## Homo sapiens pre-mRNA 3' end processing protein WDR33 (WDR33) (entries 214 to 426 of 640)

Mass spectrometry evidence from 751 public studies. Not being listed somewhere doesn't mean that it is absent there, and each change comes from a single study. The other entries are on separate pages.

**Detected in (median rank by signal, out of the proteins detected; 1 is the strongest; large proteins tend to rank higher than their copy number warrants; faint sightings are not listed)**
- SCC13 cells | no. 2100 of 4400 (1 study)
- glioblastoma cells | no. 3000 of 8700 (2 studies, 2300 to 3700)
- colon organoids | no. 2400 of 5400 (2 studies, 2100 to 2700)
- RS4;11 cells | no. 2500 of 5800 (1 study)
- KCNR cells | no. 3000 of 8700 (1 study)
- HUVEC | no. 2800 of 7500 (4 studies, 2600 to 3500)
- A-498 cells | no. 2800 of 7400 (1 study)
- Panc 10.05 cells | no. 2400 of 5500 (1 study)
- Flp-In 293 cells | no. 2800 of 7700 (1 study)
- iPSC-derived endothelial cells | no. 2700 of 6700 (1 study)
- CuFi-5 cells | no. 2000 of 3700 (1 study)
- KG-1 cells | no. 2600 of 6000 (1 study)
- pericytes | no. 2700 of 6500 (1 study)
- PL-21 cells | no. 2500 of 5700 (1 study)
- SEM cells | no. 3000 of 8100 (1 study)
- NBL-S cells | no. 2100 of 3900 (1 study)
- valve interstitial cells | no. 2900 of 7600 (1 study)
- ME-1 cells | no. 2500 of 5800 (1 study)
- HT-29 cells | no. 3000 of 8300 (4 studies, 2000 to 3300)
- AsPC-1 cells | no. 2700 of 6700 (1 study)
- DAOY cells | no. 2600 of 5900 (2 studies, 2000 to 3100)
- low-grade serous ovarian cancer cells | no. 1900 of 3400 (1 study)
- TIG-3 cells | no. 2700 of 6700 (1 study)
- hTERT RPE-1 cells | no. 3000 of 7800 (2 studies, 2400 to 3600)
- prostate cancer organoids | no. 2800 of 7100 (1 study)
- SaOS-2 cells | no. 2500 of 5400 (2 studies, 1200 to 3700)
- U-87 MG cells | no. 3000 of 7900 (2 studies, 2900 to 3100)
- OECM-1 cells | no. 2800 of 6700 (1 study)
- urothelial cells (Homo sapiens with BK polyomavirus) | no. 2900 of 7500 (1 study)
- PNT1A cells | no. 2500 of 5300 (1 study)
- iPSC-derived microglia | no. 2800 of 6700 (2 studies, 2500 to 3000)
- iPSC-derived cardioids | no. 2300 of 4600 (1 study)
- A549 cells (Homo sapiens with Human adenovirus C serotype 5) | no. 2500 of 5600 (1 study)
- A673 cells | no. 2600 of 5900 (2 studies, 2400 to 2800)
- naive pluripotent stem cells | no. 2200 of 4300 (1 study)
- SKM-1 cells | no. 2600 of 6000 (1 study)
- DLD-1 cells | no. 2800 of 6600 (5 studies, 1300 to 3900)
- pericytes (Homo sapiens with Severe acute respiratory syndrome coronavirus 2) | no. 2700 of 6500 (1 study)
- colon cancer cells | no. 2700 of 6100 (1 study)
- NCI-H2030 cells | no. 2600 of 5600 (2 studies, 2500 to 2600)
- LS174T cells | no. 2600 of 6000 (1 study)
- CD3+ T cells | no. 1900 of 3100 (1 study)
- mesenchymal stem cells | no. 2800 of 6900 (2 studies, 2000 to 3600)
- urothelial cells | no. 3000 of 7500 (1 study)
- breast tumor | no. 2400 of 4900 (3 studies, 2200 to 2500)
- H9 embryonic stem cells | no. 2300 of 4600 (1 study)
- A549-ACE2 cells (Homo sapiens with Severe acute respiratory syndrome coronavirus 2) | no. 2600 of 5700 (3 studies, 990 to 3200)
- MD55A3 cells | no. 3000 of 7700 (1 study)
- endothelial colony forming cells | no. 3200 of 8300 (1 study)
- pericytes (Homo sapiens with Human immunodeficiency virus 1 with Severe acute respiratory syndrome coronavirus 2) | no. 2800 of 6500 (1 study)
- SW1990 cells | no. 2900 of 7000 (1 study)
- regulatory T cells | no. 1900 of 3100 (1 study)
- skin fibroblasts | no. 2400 of 4900 (2 studies, 1800 to 3100)
- OCI cells | no. 1900 of 2900 (1 study)
- MCF10A cells | no. 3000 of 7200 (5 studies, 1600 to 3800)
- induced neurons | no. 3000 of 7600 (3 studies, 1700 to 4000)
- AML cells | no. 2700 of 5800 (4 studies, 2000 to 3600)
- ML-2 cells | no. 2700 of 5800 (1 study)
- MV4-11 cells | no. 2800 of 6300 (6 studies, 1200 to 3400)
- OKF6/TERT1 cells | no. 2300 of 4100 (1 study)
- aortic endothelial cells | no. 3300 of 8600 (1 study)
- aortic smooth muscle cells | no. 2600 of 5300 (1 study)
- OVCAR-8 cells | no. 2800 of 6300 (2 studies, 1800 to 3900)
- ovarian tumor | no. 3000 of 7300 (3 studies, 1700 to 4000)
- bronchial epithelial cells (Homo sapiens with Severe acute respiratory syndrome-related coronavirus) | no. 2600 of 5400 (1 study)
- P12-ICHIKAWA cells | no. 2000 of 3300 (1 study)
- MDA-MB-231 cells | no. 2700 of 5800 (20 studies, middle half 2300 to 3100)
- A549-ACE2 cells | no. 2700 of 5700 (3 studies, 950 to 3200)
- neurons | no. 2700 of 5800 (1 study)
- foreskin fibroblasts | no. 3000 of 7200 (1 study)
- NCI-H292 cells | no. 2800 of 6000 (1 study)
- peripheral blood leukemia cells | no. 2700 of 5600 (3 studies, 1900 to 3600)
- HCT-15 cells | no. 2700 of 5900 (2 studies, 2200 to 3300)
- iPSC-derived cardiomyocytes | no. 2900 of 6400 (4 studies, 1300 to 4500)
- A549 cells | no. 3000 of 6900 (21 studies, middle half 2100 to 3500)
- skin tumor | no. 2900 of 6500 (1 study)
- THP-1 macrophages | no. 2700 of 5500 (6 studies, 1500 to 3800)
- SK-BR-3 cells | no. 2700 of 5700 (2 studies)
- SW480 cells | no. 3000 of 6900 (7 studies, 1300 to 4200)
- OE33 cells | no. 2400 of 4600 (2 studies, 2400 to 2500)
- EBC-1 cells | no. 3000 of 7100 (1 study)
- SW620 cells | no. 3000 of 6800 (3 studies, 1400 to 3200)
- JeKo-1 cells | no. 2700 of 5500 (1 study)
- brain endothelial cells | no. 3300 of 8500 (1 study)
- LS1034 cells | no. 3200 of 7900 (1 study)
- H1299 cells | no. 3100 of 7500 (2 studies, 1900 to 4400)
- SNU-387 cells | no. 2900 of 6300 (2 studies, 2700 to 3100)
- A549 cells (Homo sapiens with Severe acute respiratory syndrome coronavirus 2) | no. 2700 of 5500 (2 studies, 2100 to 3300)
- HEK293 Flp-In cells | no. 3300 of 8400 (1 study)
- HCCLM3 cells | no. 2800 of 5800 (1 study)
- C-28/I2 cells | no. 2200 of 3800 (1 study)
- iPSC-derived neurons | no. 3200 of 7500 (4 studies, 1500 to 4400)
- A375R cells | no. 2700 of 5600 (1 study)
- PEO1 cells | no. 2900 of 6300 (1 study)
- ChiPS4 cells | no. 2300 of 3900 (1 study)
- BT-549 cells | no. 3100 of 7000 (3 studies, 2400 to 3300)
- HSB-2 cells | no. 2100 of 3300 (1 study)
- OVSAHO cells | no. 2600 of 5000 (1 study)
- bronchial epithelial cells (Homo sapiens with Severe acute respiratory syndrome coronavirus 2) | no. 2700 of 5400 (1 study)
- kidney endothelial cells | no. 3400 of 8500 (1 study)
- PSN1 cells | no. 3500 of 8900 (1 study)
- neuroblastoma cells | no. 2300 of 3800 (1 study)
- lentoid bodies | no. 3400 of 8700 (1 study)
- cholangiocytes | no. 3200 of 7500 (1 study)
- iPSC-derived astrocytes (Homo sapiens with JC polyomavirus) | no. 3200 of 7600 (1 study)
- cerebral organoids | no. 3000 of 6500 (6 studies, 1800 to 4400)
- SK-MEL-147 cells | no. 3300 of 8000 (1 study)
- monocyte-derived macrophages | no. 2900 of 6300 (2 studies, 2200 to 3700)
- prostate cancer cells | no. 3400 of 8400 (2 studies, 3300 to 3500)
- lung endothelial cells | no. 3400 of 8500 (1 study)
- CCRF-CEM cells | no. 2200 of 3600 (1 study)
- colorectal tumor | no. 3300 of 8000 (2 studies, 3000 to 3700)
- induced hepatocytes | no. 2800 of 5900 (1 study)
- iPSC-derived cardiomyocyte differentiation culture | no. 2500 of 4400 (1 study)
- SK-MEL-2 cells | no. 3000 of 6600 (1 study)
- cortical organoids | no. 2900 of 6100 (1 study)
- tumor pericytes | no. 2800 of 5600 (1 study)
- PANC-1 cells | no. 3200 of 7200 (4 studies, 2500 to 3700)
- double-positive cells | no. 2800 of 5800 (1 study)
- WaGa cells (Homo sapiens with Merkel cell polyomavirus) | no. 2300 of 4000 (1 study)
- QBI-293 cells | no. 3100 of 7000 (1 study)
- liver metastasis | no. 3100 of 7000 (1 study)
- esophagus | no. 2900 of 5900 (2 studies, 2700 to 3000)
- organotypic epidermis | no. 3100 of 6700 (1 study)
- liver sinusoidal endothelial cells | no. 3100 of 6800 (1 study)
- BE(2)-C cells | no. 3300 of 7400 (1 study)
- NB4 cells | no. 2700 of 4900 (2 studies)
- DKFZ-BT66 cells | no. 2900 of 5700 (1 study)
- Huh1 cells | no. 2900 of 5900 (2 studies, 2400 to 3400)
- leukemic stem/progenitor cells | no. 3400 of 7800 (1 study)
- 22Rv1 cells | no. 2900 of 6000 (5 studies, 1600 to 4400)
- pancreatic tumor | no. 3500 of 8200 (2 studies, 3100 to 3800)
- HFFF-TERT fibroblasts (Homo sapiens with Human betaherpesvirus 5) | no. 3200 of 7000 (2 studies, 2300 to 4100)
- liver endothelial cells | no. 3500 of 8400 (1 study)
- BJ-5ta cells | no. 3100 of 6400 (1 study)
- blood outgrowth endothelial cells | no. 3500 of 8300 (1 study)
- granulosa cells | no. 2900 of 5700 (1 study)
- SK-N-BE(2) cells | no. 3100 of 6600 (2 studies, 2000 to 4200)
- ALL-SIL cells | no. 2200 of 3300 (1 study)
- mobilized peripheral blood CD34+ cells | no. 3500 of 8300 (1 study)
- HPNE cells | no. 2700 of 4900 (1 study)
- MEL202 R625G-DEG cells | no. 3400 of 7900 (1 study)
- MOLT-16 cells | no. 2200 of 3400 (1 study)
- metastatic pancreatic ductal adenocarcinoma tumor | no. 3200 of 7000 (1 study)
- keratinocytes | no. 2500 of 4200 (1 study)
- KARPAS-45 cells | no. 2300 of 3400 (1 study)
- DKFZ-BT40 cells | no. 2900 of 5600 (1 study)
- breast | no. 3000 of 5900 (1 study)
- T47D cells | no. 3000 of 5700 (4 studies, 2500 to 3000)
- IMR-32 cells | no. 2200 of 3200 (1 study)
- BeWo b30 cells | no. 2500 of 4000 (1 study)
- bronchial epithelial cells | no. 2900 of 5500 (1 study)
- Expi293F cells | no. 2300 of 3400 (1 study)
- 451Lu cells | no. 2500 of 4000 (1 study)
- liver | no. 3300 of 7000 (3 studies, 3000 to 4400)
- LGG275 astrocytoma cells | no. 2900 of 5300 (1 study)
- HFF-1 cells | no. 2900 of 5400 (3 studies, 880 to 3600)
- KM12SM cells | no. 3300 of 6700 (1 study)
- colorectal cancer organoids | no. 3100 of 6200 (1 study)
- THP-1 cells (Homo sapiens with Semliki Forest virus) | no. 2800 of 4900 (1 study)
- iPSC-derived cardiac cells | no. 3300 of 6800 (1 study)
- brain microvascular endothelial cells | no. 2900 of 5100 (4 studies, 2400 to 3200)
- cardiac endothelial cells | no. 3700 of 8400 (1 study)
- choroid plexus organoids | no. 3200 of 6300 (1 study)
- HEK293T cells (Homo sapiens with Severe acute respiratory syndrome coronavirus 2) | no. 2900 of 5200 (1 study)
- LOUCY cells | no. 2400 of 3600 (1 study)
- A549 cells (Homo sapiens with Influenza A virus) | no. 3400 of 7100 (4 studies, 1200 to 3800)
- T-REx-293 cells | no. 3400 of 7100 (2 studies)
- NCI-H1975 cells | no. 3600 of 7900 (1 study)
- HFFF2 cells | no. 3300 of 6700 (1 study)
- GP2d cells | no. 3200 of 6200 (1 study)
- SiHa cells (Homo sapiens with Human papillomavirus type 16) | no. 2500 of 3900 (1 study)
- HMy2.C1R cells | no. 3600 of 7700 (1 study)
- iPSC-derived myoblasts | no. 3100 of 5700 (1 study)
- renal proximal tubular epithelial cells | no. 3600 of 7500 (1 study)
- DU145 cells | no. 3200 of 6200 (2 studies)
- hepatocytes | no. 3000 of 5200 (1 study)
- stem cell-derived islets | no. 2800 of 4700 (1 study)
- AC16 cells | no. 3300 of 6500 (2 studies, 3300 to 3400)
- NCI-H660 cells | no. 4000 of 9500 (1 study)
- LPS141 cells | no. 3400 of 6600 (1 study)
- brain | no. 3000 of 5100 (2 studies, 1700 to 4200)
- SK-OV-3 cells | no. 2900 of 4800 (3 studies, 1700 to 3000)
- CD4+ CAR-T cells | no. 3000 of 5100 (1 study)
- UM-UC-3 cells | no. 3000 of 5200 (1 study)
- renal proximal tubular epithelial cells (Homo sapiens with BK polyomavirus) | no. 3600 of 7500 (1 study)
- HPAF-II cells | no. 2900 of 4900 (1 study)
- HK-2 cells | no. 2900 of 4600 (2 studies, 2700 to 3000)
- ovarian carcinoma | no. 2800 of 4400 (1 study)
- A549-ACE2 cells (Homo sapiens with Severe acute respiratory syndrome-related coronavirus) | no. 3200 of 5700 (1 study)
- SW1463 cells | no. 3900 of 8600 (1 study)
- oral squamous cell carcinoma | no. 2900 of 4600 (1 study)
- patient-derived glioblastoma cells | no. 2700 of 4100 (1 study)
- KMS-34 cells | no. 2900 of 4700 (1 study)
- iPSC-derived astrocytes | no. 3500 of 6900 (3 studies, 3400 to 3700)
- HUVEC-CS cells | no. 3300 of 5900 (1 study)
- bone marrow mesenchymal stromal cells | no. 3300 of 5800 (1 study)
- pancreas | no. 3400 of 6300 (2 studies, 3000 to 3800)
- monocyte-derived mature dendritic cells (Homo sapiens with Human alphaherpesvirus 1) | no. 2700 of 3900 (1 study)
- retinal pigment epithelium | no. 3700 of 7100 (1 study)
- KURAMOCHI cells | no. 3100 of 5100 (1 study)
- HSMM-C3 cells | no. 2800 of 4100 (1 study)
- peripheral blood leukocytes | no. 2800 of 4100 (1 study)
- IMR-90 cells | no. 3800 of 7500 (1 study)
- GAMG cells | no. 3700 of 7000 (2 studies, 3000 to 4500)
- KM12C cells | no. 3700 of 6800 (1 study)
- cardiac organoids | no. 3700 of 6600 (1 study)
- enteroids | no. 3600 of 6300 (1 study)
- HepAD38 cells | no. 3000 of 4400 (1 study)
- synovial fibroblasts | no. 3500 of 6000 (1 study)
- LNCaP cells | no. 3600 of 6300 (5 studies, 1800 to 4500)
- pancreatic islets | no. 3300 of 5200 (2 studies, 1900 to 4700)
- OV81.2 cells | no. 3900 of 7200 (1 study)